Title: Oryza sativa P0030G11.15 Structural maintenance of chromosomes protein

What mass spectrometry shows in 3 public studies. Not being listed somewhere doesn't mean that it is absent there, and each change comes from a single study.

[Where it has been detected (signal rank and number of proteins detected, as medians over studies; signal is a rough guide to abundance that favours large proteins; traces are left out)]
cultured cells	rank 170 of 1900 (1 study)
seed	rank 2700 of 6000 (1 study)
leaf	rank 3200 of 7700 (2 studies, 2500 to 3900)